## LOC423693 – RNA helicase in Gallus gallus [A0A8V0ZTR5]

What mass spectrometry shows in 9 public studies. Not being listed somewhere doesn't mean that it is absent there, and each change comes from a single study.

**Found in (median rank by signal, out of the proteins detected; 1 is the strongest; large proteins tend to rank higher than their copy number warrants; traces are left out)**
bursa of Fabricius (Gallus gallus with Reticuloendotheliosis virus) — no. 240 of 5600 (1 study)
chondrogenic micromass culture — no. 410 of 5900 (1 study)
midbrain — no. 600 of 5800 (1 study)
DT40 cells — no. 520 of 4100 (1 study)
embryonic fibroblasts — no. 410 of 2300 (1 study)
brain — no. 690 of 6300 (1 study)
liver — no. 2500 of 5300 (1 study)

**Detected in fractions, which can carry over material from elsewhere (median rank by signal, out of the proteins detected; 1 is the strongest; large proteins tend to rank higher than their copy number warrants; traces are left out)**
cultured cells, chromosome scaffold — no. 15 of 300 (1 study)
DT40 cells, chromatin — no. 330 of 4200 (1 study)

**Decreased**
chondrogenic micromass cultures from chicken embryonic limb bud chondroprogenitor cells | day 15 vs day 1 of chondrogenic culture | 3.3x (n=3)
chondrogenic micromass cultures from chicken embryonic limb bud chondroprogenitor cells | day 6 vs day 1 of chondrogenic culture | 4.1x (n=3)

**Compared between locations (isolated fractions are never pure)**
Gallus gallus embryo cells | migrasomes (collagen) vs cell body | 2x lower (n=3)